Bacteroides thetaiotaomicron BT_1804 – Electron transfer flavoprotein beta-subunit

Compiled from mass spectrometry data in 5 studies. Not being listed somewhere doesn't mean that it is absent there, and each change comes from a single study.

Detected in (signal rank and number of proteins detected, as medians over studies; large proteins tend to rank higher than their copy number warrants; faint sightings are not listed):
cultured cells (Bacteroides thetaiotaomicron with Agathobacter rectalis): no. 130 of 2000 (1 study)
cultured cells: no. 200 of 1900 (4 studies, 140 to 320)

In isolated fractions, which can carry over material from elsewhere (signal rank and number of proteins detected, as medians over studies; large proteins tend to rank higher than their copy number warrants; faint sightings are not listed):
cultured cells, membranes: no. 620 of 3200 (1 study)

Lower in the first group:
Bacteroides thetaiotaomicron VPI-5482 cultures in minimal medium | egg-white protein vs glucose as sole carbon source | 1.5-fold (n=3)
Bacteroides thetaiotaomicron VPI-5482 cultures in minimal medium | egg-white protein vs yeast protein as sole carbon source | 1.6-fold (n=4)
whole cells of Bacteroides thetaiotaomicron VPI-5482 | BT1221 (G6PDH) deletion vs wild type | 1.9-fold (n=6)